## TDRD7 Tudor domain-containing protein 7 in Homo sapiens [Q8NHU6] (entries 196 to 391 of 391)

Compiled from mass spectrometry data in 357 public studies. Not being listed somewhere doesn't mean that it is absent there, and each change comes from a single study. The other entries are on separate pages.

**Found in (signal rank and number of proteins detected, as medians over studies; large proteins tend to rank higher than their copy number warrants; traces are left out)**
  retinal pigment epithelium; rank 4500 of 7100 (1 study)
  colon organoids; rank 4600 of 7400 (1 study)
  NB4 cells; rank 4100 of 6000 (1 study)
  iPSC-derived midbrain progenitor cells; rank 4400 of 6700 (1 study)
  SW620 cells; rank 4400 of 6800 (1 study)
  white matter; rank 4500 of 6900 (1 study)
  293T cells; rank 4700 of 7600 (1 study)
  DLD-1 cells; rank 5100 of 8900 (3 studies, 4300 to 5200)
  microglia; rank 4600 of 7200 (1 study)
  osteosarcoma cells; rank 4600 of 7100 (1 study)
  U-87 MG cells; rank 4800 of 7900 (2 studies, 4500 to 5200)
  U2OS cells; rank 4700 of 7400 (5 studies, 3100 to 5700)
  SNU-423 cells; rank 4500 of 6600 (1 study)
  Ishikawa cells; rank 4500 of 6800 (1 study)
  OPM-2 cells; rank 5000 of 8100 (1 study)
  synovial membrane; rank 4600 of 7000 (1 study)
  BJ-5ta cells; rank 4500 of 6400 (1 study)
  QBI-293 cells; rank 4600 of 7000 (1 study)
  Flp-In T-REx 293 cells; rank 5100 of 8300 (1 study)
  Ramos cells; rank 4500 of 6600 (1 study)
  iPSC-derived retinal pigment epithelium; rank 4900 of 7600 (1 study)
  HAP1 cells; rank 5000 of 7900 (4 studies, 4500 to 5600)
  MCF10A cells; rank 5200 of 8400 (2 studies, 4900 to 5500)
  transplanted colon organoids; rank 4700 of 6700 (1 study)
  embryonic stem cells; rank 5400 of 9000 (1 study)
  LP-1 cells; rank 5200 of 8100 (1 study)
  T-REx-293 cells; rank 5400 of 8900 (1 study)
  SW1990 cells; rank 4900 of 7000 (1 study)
  HaCaT cells; rank 5400 of 8400 (3 studies, 1700 to 5800)
  PC-3 cells; rank 5600 of 9000 (1 study)
  lymphoma cell lines; rank 5700 of 9100 (1 study)
  kidney endothelial cells; rank 5500 of 8500 (1 study)
  IMR-90 cells; rank 5200 of 7500 (1 study)
  lung endothelial cells; rank 5600 of 8500 (1 study)
  valve interstitial cells; rank 5200 of 7600 (1 study)
  Flp-In 293 cells; rank 5300 of 7700 (1 study)
  brain endothelial cells; rank 5600 of 8500 (1 study)
  pancreatic tumor; rank 5600 of 8200 (2 studies, 5300 to 5800)
  mammary xenograft tumor (Homo sapiens with Mus musculus); rank 5500 of 8100 (1 study)
  MIA PaCa-2 cells; rank 5700 of 8600 (1 study)
  LNCaP cells; rank 5800 of 8800 (1 study)
  KYSE-270 cells; rank 5600 of 8300 (1 study)
  liver endothelial cells; rank 5700 of 8400 (1 study)
  PSN1 cells; rank 5900 of 8900 (1 study)
  prefrontal cortex; rank 5800 of 8500 (1 study)
  HMC3 cells; rank 5700 of 8200 (1 study)
  blood outgrowth endothelial cells; rank 5800 of 8300 (1 study)
  aortic endothelial cells; rank 6000 of 8600 (1 study)
  prostate cancer cells; rank 6500 of 9600 (1 study)

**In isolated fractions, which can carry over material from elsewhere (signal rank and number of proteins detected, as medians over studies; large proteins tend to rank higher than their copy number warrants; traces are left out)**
  C91/PL cells, virions (Homo sapiens with Human T-lymphotropic virus 1); rank 250 of 2100 (1 study)
  T47D cells, mitochondria; rank 510 of 2100 (1 study)
  MDA-MB-231 cells, mitochondria; rank 530 of 2100 (1 study)
  fibroblasts, cytosol (Homo sapiens with Murine respirovirus); rank 1700 of 5900 (1 study)

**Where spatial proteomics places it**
  nucleus (UniProt gives cytoplasm); U2OS cells, THP-1 cells
  cytosol; HEK293 cells, SGBS preadipocytes
  microtubule cytoskeleton; HEK293 cells

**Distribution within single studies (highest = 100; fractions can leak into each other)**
  pleura cancer cell lines 100, thyroid cancer cells 98, skin cancer cell lines 89, kidney cancer cell lines 71, down to bone cancer cell lines 29
  HCC1187 cells 100, BT-549 cells 91, HCC1937 cells 84, HCC70 cells 80, down to SK-BR-3 cells 42
  HCC38 cells 100, BT-20 cells 100, SUM149PT cells 95, MCF7 cells 75, down to T47D cells 44
  RKO cells 100, HT-29 cells 32, induced pluripotent stem cells 15
  ML-2 cells 100, MM1 cells 85, THP-1 cells 45, OCI-AML3 cells 43, down to U-937 cells 1
  G-361 cells 100, SK-MEL-3 cells 49, SH-4 cells 38, SK-MEL-1 cells 18, down to A375 cells 6
  COG-LL-356h cells 100, CCRF-SB cells 96, TALL-104 cells 75, 380 cells 69, down to ALL-SIL cells 17
  COR-L24 cells 100, KYSE-270 cells 16, TT cells 5, SU.86.86 cells 3
  SNU-387 cells 100, HuH-6 cells 85, HuH-1 cells 59, Huh7 cells 48, down to PH5CH hepatocytes 13
  SK-MEL-2 cells 100, MCF7 cells 40, SK-MEL-147 cells 24, Jurkat cells 20, down to BLM cells 16
  Panc 10.05 cells 100, HPAC cells 91, AsPC-1 cells 74, SW1990 cells 34, down to MIA PaCa-2 cells 25
  GAMG cells 100, RKO cells 32, Jurkat cells 18, HEK293 cells 17, down to K562 cells 4
  SNU-387 cells 100, Huh-6 cells 84, HuH-1 cells 59, Huh7 cells 48, down to PH5CH-LTm cells 12
  NOMO-1 cells 100, K562 cells 18, MOLM-16 cells 9

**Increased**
  PR8 wild-type influenza A virus infection vs mock, in human A549 cells: 2.1-fold (n=6)
  influenza A virus infection (18 h) vs mock, in human A549 cells: 2-fold (n=3)
  wild-type IFN-beta 10x vs mock, in human A549 lung epithelial cells carrying an ISG15-promoter Renilla reporter (AIR cells): 2.9-fold (n=3)
  IFN-beta deltaS13 1x vs mock, in human A549 lung epithelial cells carrying an ISG15-promoter Renilla reporter (AIR cells): 2.3-fold (n=3)
  IFN-beta deltaS13 10x vs mock, in human A549 lung epithelial cells carrying an ISG15-promoter Renilla reporter (AIR cells): 4-fold (n=3)
  IFN-beta deltaS13 vs wild-type IFN-beta, both at 1x dose, in human A549 lung epithelial cells carrying an ISG15-promoter Renilla reporter (AIR cells): 1.6-fold (n=3)
  nsp15 H235A EndoU mutant vs wild-type SARS-CoV-2 (72 h), in human stem cell-derived lung alveolar type II epithelial cells: 1.5-fold (n=3)
  EBV infection (4 days) vs uninfected, in primary B cells isolated from human peripheral blood and cultured: 1.4-fold (n=3)
  EBV infection (7 days) vs uninfected, in primary B cells isolated from human peripheral blood and cultured: 1.3-fold (n=3)
  EBV infection (28 days) vs uninfected, in primary B cells isolated from human peripheral blood and cultured: 1.4-fold (n=3)
  ancestral SARS-CoV-2 (3 days) vs UV-inactivated ancestral virus, in human Calu-3 lung adenocarcinoma cells: 1.7-fold (n=3)
  ancestral SARS-CoV-2 (3 days) vs not infected, in human Calu-3 lung adenocarcinoma cells: 1.7-fold (n=3)
  alpha variant SARS-CoV-2 (3 days) vs not infected, in human Calu-3 lung adenocarcinoma cells: 1.7-fold (n=3)
  ancestral SARS-CoV-2 (7 days) vs UV-inactivated ancestral virus, in human Calu-3 lung adenocarcinoma cells: 1.6-fold (n=3); this study has 2 more such comparisons
  100 U interferon-beta vs vehicle at time point 7, in primary human CD4 T cells: 2.9-fold (n=4)
  1000 U interferon-beta vs vehicle at time point 7, in primary human CD4 T cells: 2.9-fold (n=4)
  embryoid bodies vs iPSCs, in embryoid bodies differentiated from human hi12 iPSCs vs human hi12 induced pluripotent stem cells: 1.4-fold (n=3)
  embryoid body differentiation vs undifferentiated stem cells, in embryoid bodies differentiated from human H9 embryonic stem cells vs human H9 embryonic stem cells: 1.4-fold (n=3)
  Sendai virus (8 h) vs uninfected, in human fibroblast cells: 1.4-fold (n=2)
  USP18 knockout vs wild type, both treated with IFN, in human HAP1 cells: 23-fold (n=3)
  IFNα2a vs untreated, in USP18 knockout, in human HAP1 cells: quantified only in KO + IFN (n=3)
  gefitinib-resistant HCC827/GR vs parental HCC827, in human HCC827 lung adenocarcinoma cells: 1.8-fold (n=3)
  COX6B1 knockout vs wild type, in human HEK293 cells: 1.6-fold (n=3)
  ATP5F1B knockout vs wild type, in human HEK293 cells: 1.6-fold (n=3)
  NDUFB10 knockout vs wild type, in human HEK293T cells: 1.6-fold (n=3)
  HCMV infection (48 h) vs mock, in wild-type cells, in human HFF-1 foreskin fibroblasts: 3.6-fold (n=4)
  HCMV infection (72 h) vs mock, in wild-type cells, in human HFF-1 foreskin fibroblasts: 2.2-fold (n=4)
  HCMV infection (48 h) vs mock, in ZAP knockout cells, in human HFF-1 foreskin fibroblasts: 3.7-fold (n=4)
  HCMV infection (72 h) vs mock, in ZAP knockout cells, in human HFF-1 foreskin fibroblasts: 1.9-fold (n=4)
  PSTK knockout vs wild type, in human HT-1080 cells: 2-fold (n=5)
  induced hepatocytes vs iPSCs, both control, in induced hepatocytes differentiated from human iPSCs in culture vs human induced pluripotent stem cells: quantified only in iHep control (n=5)
  Ngn2-induced neurons (18 days) vs hiPSCs, in human hiPSC-derived Ngn2-induced neurons vs human hiPSCs: 3-fold (n=2)
  day 1 vs day 0 of neuronal differentiation, in H9 human embryonic stem cells differentiating into induced neurons by NGN2 induction: 1.6-fold (n=2)
  day 2 vs day 0 of neuronal differentiation, in H9 human embryonic stem cells differentiating into induced neurons by NGN2 induction: 1.8-fold (n=2)
  day 4 vs day 0 of neuronal differentiation, in H9 human embryonic stem cells differentiating into induced neurons by NGN2 induction: 1.3-fold (n=2)
  day 12 vs day 0 of neuronal differentiation, in H9 human embryonic stem cells differentiating into induced neurons by NGN2 induction: 1.4-fold (n=2)
  day 17 of differentiation vs day 0, in human induced pluripotent stem cells differentiated into keratinocytes in culture: 2.9-fold (n=5)
  passage 0 vs day 17 of differentiation, in human induced pluripotent stem cells differentiated into keratinocytes in culture: 2.1-fold (n=5)
  LPS (24 h) vs unstimulated, in human iPSC-derived macrophages (KOLF2 line) differentiated in culture: 1.6-fold (n=3)
  day 4 of differentiation vs day 0 iPSCs, in human Ff-I01 iPSCs differentiated into hepatocyte-like cells in 2D culture: 12-fold (n=2)
  day 7 of differentiation vs day 0 iPSCs, in human Ff-I01 iPSCs differentiated into hepatocyte-like cells in 2D culture: 5-fold (n=3)
  day 9 of differentiation vs day 0 iPSCs, in human Ff-I01 iPSCs differentiated into hepatocyte-like cells in 2D culture: 4.6-fold (n=3)
  day 11 of differentiation vs day 0 iPSCs, in human Ff-I01 iPSCs differentiated into hepatocyte-like cells in 2D culture: 3.9-fold (n=3); this study has 3 more such comparisons
  apical-out suspension culture vs Matrigel culture, both in differentiation medium for 6 days, in human jejunal enteroids derived from adult stem cells: 5.5-fold (n=4)
  TGF-β1 (10 days) vs untreated, in human MCF10A cells: 1.4-fold (n=2)
  long-term estrogen-deprived (LTED) cells in their own estrogen-free medium vs parental cells in normal medium, in human MCF7 breast cancer cells: 1.6-fold (n=3)
  palbociclib (7 days) vs DMSO, in serum-containing medium, in human MDA-MB-231 breast cancer cells: 1.4-fold (n=2)
  radioresistant vs parental (radiosensitive), in human MDA-MB-231 triple-negative breast cancer cells: 1.8-fold (n=3)
  CD44 siRNA knockdown vs control, in human MDA-MB-468 breast cancer cells: 1.5-fold (n=3)
  crenolanib plus HPI-1 combination vs DMSO control, in human MOLM-14 acute myeloid leukemia cells: 1.3-fold (n=3)
  M1 polarization (LPS + IFN-gamma) vs M2 polarization (IL-4 + IL-13), in in vitro polarized macrophages derived from blood monocytes of healthy donors: 2.9-fold (n=3)
  IFN-γ (24 h) vs no IFN-γ, both with negative control siRNA, in human NCI-H1944 lung adenocarcinoma cells: 1.4-fold (n=3)
  day 120 vs day 40 in hSYN1::dTomato+ neurons, in hSYN1::dTomato-positive cells FACS-sorted from telencephalic organoids grown from human H9 dual reporter stem cells: 1.5-fold (n=3)
  RMC-7977 (168 h) vs DMSO, in human PANC-1 pancreatic cancer cells: 1.5-fold (n=3)
  500 nM brequinar (7 days) vs DMSO, in human PaTu-8902 pancreatic cancer cells: 3.3-fold (n=3)
  5 uM brequinar (7 days) vs DMSO, in human PaTu-8902 pancreatic cancer cells: 3.3-fold (n=3)
  ZNF217 knockout vs wild type, in human RC-K8 lymphoma cell clones: 1.6-fold (n=4)
  day 3 vs day 0 of neuronal induction, 2D culture, in human ReNcell neural stem cells differentiated into neurons: 2.5-fold (n=2)
  day 8 vs day 0 of neuronal induction, 2D culture, in human ReNcell neural stem cells differentiated into neurons: 2.8-fold (n=2)
  day 18 vs day 0 of neuronal induction, 2D culture, in human ReNcell neural stem cells differentiated into neurons: 3.2-fold (n=2)
  day 3 vs day 0 of neuronal induction, 3D culture, in human ReNcell neural stem cells differentiated into neurons: 1.7-fold (n=2); this study has 2 more such comparisons
  10 µM TBBPA vs DMSO (8 days), in in vitro differentiated human SGBS adipocytes: 2-fold (n=4)
  FT671 vs DMSO, undifferentiated, in human SH-SY5Y neuroblastoma cells: 3.4-fold (n=3)
  500 nM decitabine vs untreated, in human SKOV3-IP1 ovarian cancer cells: 1.6-fold (n=3)
  IFNγ priming vs no priming, both infected with EPEC-1 for 2 h, in human SNU-C5 colorectal cancer cells: 1.4-fold (n=2)
  heat-inactivated MVA (12 h) vs mock-infected (12 h), in PMA-differentiated human THP-1 macrophages: 1.4-fold (n=2)
  tRNALeu(TAA) transfection vs no tRNA, both with 100 nM camptothecin, in human TOV-112D ovarian cancer cells treated with transfection reagent: 3.4-fold (n=3)
  2% DMSO vs N2B27 medium without DMSO, in human naive pluripotent stem cells differentiated in 2D culture toward trophectoderm: 3-fold
  BAP1 overexpression vs control, in trophoblast organoids derived from human trophoblast stem cells: 1.9-fold (n=3)
  temozolomide for 6 days vs untreated, in human U251 glioblastoma cells under continuous temozolomide treatment: 2.1-fold (n=5)
  1 nM R1881 for 28 h vs DMSO, in human VCaP prostate cancer cells after 2 days in hormone-deprived medium: 1.5-fold (n=3)

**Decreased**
  22Rv1 prostate cancer cells vs benign RWPE-1 cells, both in MEM, in human 22Rv1 prostate cancer cells vs human RWPE-1 benign prostate epithelial cells: 1.8-fold (n=3)
  RTCB knockout vs non-targeting control, both pre-treated with interferon alpha, in human A549 lung adenocarcinoma cells pre-treated with interferon alpha: quantified only in NTC control (n=4)
  TGS1 knockdown vs control shRNA, in human acute myeloid leukaemia cells: 1.6-fold (n=3)
  polychromatophilic stage vs late basophilic stage, in FACS-sorted erythroid cells from in vitro differentiation of human CD34+ hematopoietic stem and progenitor cells: 3.7-fold (n=4)
  STIL vs FOXJ1-negative epithelium, in laser-microdissected epithelial cells from human fallopian tube lesions and high-grade serous carcinoma: 1.9-fold (n=8)
  CB039 (24 h) vs DMSO, in human HCT-116 colon cancer cells: 1.8-fold (n=4)
  CB093 (24 h) vs DMSO, in human HCT-116 colon cancer cells: 1.5-fold (n=4)
  indisulam (24 h) vs DMSO, in human HCT116 cells: 3.3-fold (n=6)
  FLAG-UPF3A overexpression vs wild type, in human HEK293 cells: quantified only in wild type (n=4)
  Inflachromene (5 days) vs untreated, in proliferative early-passage human IMR90 lung fibroblasts: 1.5-fold (n=3)
  iPSC 201B7 vs parental dermal fibroblasts, in human induced pluripotent stem cells 201B7 vs human dermal fibroblasts HDF1388 in culture: 6-fold (n=3)
  day 60 vs day 5 of maturation, wild type, in human iPSC-derived cardiomyocytes: quantified only in WT day 5 (n=3)
  day 7 of neuronal differentiation vs undifferentiated iPSCs, in human KOLF2.1J iPSCs differentiated into neurons in culture: 2.1-fold (n=5)
  day 10 of neuronal differentiation vs undifferentiated iPSCs, in human KOLF2.1J iPSCs differentiated into neurons in culture: 2.4-fold (n=5)
  day 14 of neuronal differentiation vs undifferentiated iPSCs, in human KOLF2.1J iPSCs differentiated into neurons in culture: 3.1-fold (n=5)
  day 21 of neuronal differentiation vs undifferentiated iPSCs, in human KOLF2.1J iPSCs differentiated into neurons in culture: 3.6-fold (n=5)
  day 28 of neuronal differentiation vs undifferentiated iPSCs, in human KOLF2.1J iPSCs differentiated into neurons in culture: 4-fold (n=5)
  CTL019 CAR-T cells (3 days) vs no CAR-T cells, non-targeting control, in human JeKo-1 mantle cell lymphoma cells with CRISPR activation: 2.7-fold (n=3)
  chronic BRAF-inhibitor resistant vs parental, both DMSO-treated, in human K029A melanoma cells: 5.2-fold (n=3)
  heat shock (1 h recovery) vs mock shock, in NP-40-soluble proteins of human K562 cells: 1.3-fold (n=3)
  LNCaP prostate cancer cells vs benign RWPE-1 cells, both in MEM, in human LNCaP prostate cancer cells vs human RWPE-1 benign prostate epithelial cells: 3.2-fold (n=3)
  day 59 duct-like organoids vs day 13 pancreatic progenitors, in pancreatic cells differentiated in vitro from human embryonic stem cell line HUES8: 1.3-fold (n=3)
  PC3 prostate cancer cells vs benign RWPE-1 cells, both in MEM, in human PC3 prostate cancer cells vs human RWPE-1 benign prostate epithelial cells: 1.5-fold (n=3)
  LPS (100 ng/ml, 24 h) vs untreated, in human THP-1 monocytic cells: 1.6-fold (n=3)
  PMA-differentiated M0 macrophages vs undifferentiated THP-1 monocytes, in PMA-differentiated human THP-1 macrophages vs human THP-1 cells: 4.6-fold (n=3)

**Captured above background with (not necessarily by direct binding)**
  V5-TDRD7 pull-down vs V5-EGFP pull-down, both after IFNα, in anti-V5 pull-downs from human A549 cells expressing doxycycline-induced V5-tagged proteins: quantified only in TDRD7 IFN (n=3)
  5' cap0 ssRNA vs 5' hydroxyl ssRNA, in nucleic acid affinity pull-downs from lysates of human THP-1 cells: 44-fold (n=3)
  5' cap1 ssRNA vs 5' hydroxyl ssRNA, in nucleic acid affinity pull-downs from lysates of human THP-1 cells: 16-fold (n=3)
  5' cap0 dsRNA vs 5' hydroxyl dsRNA, in nucleic acid affinity pull-downs from lysates of human THP-1 cells: 230-fold (n=4)
  MX2-TurboID fusion vs TurboID released from MX2 (T2A control), no interferon, in streptavidin pull-downs of biotinylated proteins from human U87-MG cells expressing doxycycline-induced MX2 constructs with TurboID: 2.3-fold (n=4)

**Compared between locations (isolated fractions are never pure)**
  nucleus vs cytosol, resting cells, in Homo sapiens CD4+ T cells: 2.2-fold lower (n=3)
  membrane/organelle fraction vs cytosol, resting cells, in Homo sapiens CD4+ T cells: 2.1-fold lower (n=3)
  foreskin fibroblasts vs H9 embryonic stem cells, in Homo sapiens: 1.7-fold higher (n=3)
  foreskin fibroblasts vs HS980 embryonic stem cells, in Homo sapiens: 1.4-fold higher (n=3)
  microsomes vs cell lysate, in human HEK293T cells expressing cleavable epitope-tagged SEC61b: 1.8-fold lower (n=3)
  HT-29 cells vs iPSCs, in Homo sapiens: 2.1-fold higher (n=3)
  RKO cells vs iPSCs, in Homo sapiens: 6.5-fold higher (n=3)
  type II vs type I fibers, before training, in Homo sapiens skeletal muscle: 1.6-fold lower (n=12)

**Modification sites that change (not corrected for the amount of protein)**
  S319 phosphorylation (Q8NHU6): 10% serum (10 min) vs untreated, in human BT-474 cells: 2.9-fold higher (n=4)
  S319 phosphorylation (Q8NHU6): 10% serum (10 min) vs untreated, in human DLD-1 cells: 3.2-fold higher (n=4)
  S319 phosphorylation (Q8NHU6): 10% serum (10 min) vs untreated, in human ML-1 cells: 4.7-fold higher (n=4)
  S319 phosphorylation (Q8NHU6): vvDD-IL2 vaccinia virus infection vs mock, in human PANC-1 pancreatic carcinoma cells: 1.3-fold higher (n=4)
  S319 phosphorylation (Q8NHU6): USP7 inhibitor (2 h) vs untreated, in human retinal pigment epithelial cells: 3.2-fold higher (n=3)
  S319 phosphorylation (Q8NHU6): USP7 inhibitor (4 h) vs untreated, in human retinal pigment epithelial cells: 4.3-fold higher (n=2)
  S319 phosphorylation (Q8NHU6): okadaic acid vs untreated, in human retinal pigment epithelial cells: 1.6-fold higher (n=3)
  S319 phosphorylation (Q8NHU6): SCF (8 min) vs untreated, in human skin-derived mast cells cultured from skin: 2.2-fold higher (n=3)
  S319 phosphorylation (Q8NHU6): SCF (30 min) vs untreated, in human skin-derived mast cells cultured from skin: 1.6-fold higher (n=3)
  S319 phosphorylation (Q8NHU6): SCF (8 min) vs untreated, in human skin-derived mast cells cultured from foreskin tissue: 2.2-fold higher (n=3)
  S319 phosphorylation (Q8NHU6): SCF (30 min) vs untreated, in human skin-derived mast cells cultured from foreskin tissue: 1.6-fold higher (n=3)
  S319 phosphorylation (Q8NHU6): LB-100 (4 µM, 12 h) vs untreated, in human SW-480 colorectal adenocarcinoma cells: 2.1-fold higher (n=4)
  S859 phosphorylation (Q8NHU6): calcium ionophore-derived EVs (30 min) vs PBS, in human HMEC-1 microvascular endothelial cells: 2.1-fold lower (n=3)
  S859 phosphorylation (Q8NHU6): vvDD-IL2 vaccinia virus infection vs mock, in human PANC-1 pancreatic carcinoma cells: 1.6-fold lower (n=4)
  S859 phosphorylation (Q8NHU6): ZNF217 knockout vs wild type, in human RC-K8 lymphoma cell clones: 1.8-fold higher (n=4)
  S859 phosphorylation (Q8NHU6): DYRK1B-SFB overexpression (doxycycline, 36 h) vs DYRK1B control line, in human RPE1 epithelial cells: 2.6-fold lower (n=2)
  S859 phosphorylation (Q8NHU6): 4 days vs 0 min of differentiation, in human pluripotent stem cells differentiating into cerebral organoids: 1.9-fold higher (n=4)